Schizosaccharomyces pombe SPAC9G1.05 Uncharacterized WD repeat-containing protein C9G1.05

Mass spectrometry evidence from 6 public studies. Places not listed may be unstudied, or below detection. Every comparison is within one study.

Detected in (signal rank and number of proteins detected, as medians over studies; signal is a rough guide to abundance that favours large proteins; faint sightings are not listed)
  cultured cells	rank 580 of 1800 (4 studies, 470 to 620)

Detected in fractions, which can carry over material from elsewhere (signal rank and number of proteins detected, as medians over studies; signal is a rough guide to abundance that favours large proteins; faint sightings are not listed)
  cultured cells, culture medium	rank 710 of 2800 (1 study)

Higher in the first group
  phosphate-free medium for 8 h vs before starvation [Schizosaccharomyces pombe whole-cell lysates]: 1.4x
  phosphate-free medium for 12 h vs before starvation [Schizosaccharomyces pombe whole-cell lysates]: 1.3x
  phosphate-free medium for 24 h vs before starvation [Schizosaccharomyces pombe whole-cell lysates]: 1.4x